Title: Uncharacterized protein (FMNL3) in Cavia porcellus

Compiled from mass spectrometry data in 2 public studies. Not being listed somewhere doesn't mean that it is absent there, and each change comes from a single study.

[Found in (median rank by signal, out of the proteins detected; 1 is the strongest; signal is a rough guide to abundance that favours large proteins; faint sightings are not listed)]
- choroid: #2200 of 6700 (1 study)
- sclera: #3400 of 6100 (1 study)

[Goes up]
- left ventricle free wall of guinea pig hearts; aortic constriction plus isoproterenol heart failure vs sham control: 1.7× (n=4)